Title: Saccharomyces cerevisiae Altered inheritance of mitochondria protein 6 (AIM6)

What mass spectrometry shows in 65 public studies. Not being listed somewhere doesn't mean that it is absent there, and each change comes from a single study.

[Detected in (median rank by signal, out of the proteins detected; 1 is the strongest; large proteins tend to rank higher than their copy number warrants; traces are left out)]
- colonies: rank 1100 of 2500 (1 study)
- meiotic cells: rank 1400 of 2600 (1 study)
- cultured cells: rank 1600 of 3500 (54 studies, middle half 1200 to 2100)

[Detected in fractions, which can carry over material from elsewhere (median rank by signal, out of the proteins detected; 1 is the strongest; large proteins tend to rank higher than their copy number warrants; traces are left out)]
- cultured cells, vacuoles: rank 90 of 1600 (4 studies, 55 to 240)
- cultured cells, vacuolar membrane: rank 230 of 2600 (1 study)
- cultured cells, 6,000 g pellet: rank 410 of 4000 (1 study)
- cultured cells, 12,000 g pellet: rank 450 of 3600 (1 study)
- cultured cells, 1,000 g pellet: rank 550 of 3900 (1 study)
- cultured cells, ER membranes, Rtn1 immunoisolation: rank 390 of 1600 (1 study)
- cultured cells, 3,000 g pellet: rank 600 of 3900 (1 study)
- cultured cells, ER membranes, Elo3 immunoisolation: rank 450 of 2100 (1 study)
- cultured cells, 24,000 g pellet: rank 610 of 3400 (1 study)

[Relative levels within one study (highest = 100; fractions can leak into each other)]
- fractions of cultured cells: ER membranes, Rtn1 immunoisolation 100, carbonate-washed membranes 17, crude membranes 11, whole 7
- fractions of cultured cells: 6,000 g pellet 100, 1,000 g pellet 87, 3,000 g pellet 81, 12,000 g pellet 69, down to cytosol 3

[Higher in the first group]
- desiccated and rehydrated soluble fraction vs total lysate [clarified lysate of Saccharomyces cerevisiae BY4742 cells from log-phase culture]: 1.6-fold (n=3)

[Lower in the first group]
- 37 °C for 60 min vs 25 °C, Hsf1-depleted Msn2/4-deleted cells [Saccharomyces cerevisiae cells]: 1.7-fold (n=3)
- Hsf1 depletion with Msn2/Msn4 deletion vs wild type, at 37 °C for 60 min [Saccharomyces cerevisiae cells]: 2-fold (n=3)
- prior heat shock vs no heat shock, 1 h glucose starvation [haploid Saccharomyces cerevisiae cells grown in SCD medium]: 1.7-fold (n=4)

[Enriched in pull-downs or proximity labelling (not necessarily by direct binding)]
- ALFA-tagged Lcb1 pull-down vs untagged control pull-down [anti-ALFA pull-downs from Saccharomyces cerevisiae cells]: 5.1-fold (n=3)
- ALFA-tagged Lcb1 lacking transmembrane helix 1 pull-down vs untagged control pull-down [anti-ALFA pull-downs from Saccharomyces cerevisiae cells]: 2.4-fold (n=3)

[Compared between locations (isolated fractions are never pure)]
- Elo3-isolated ER membranes vs whole cell lysate [Saccharomyces cerevisiae cells expressing Elo3 bait grown in SCD complete medium]: 14-fold higher (n=3)
- Rtn1-isolated ER membranes vs whole cell lysate [Saccharomyces cerevisiae cells expressing Rtn1 bait grown in SCD complete medium]: 11-fold higher (n=3)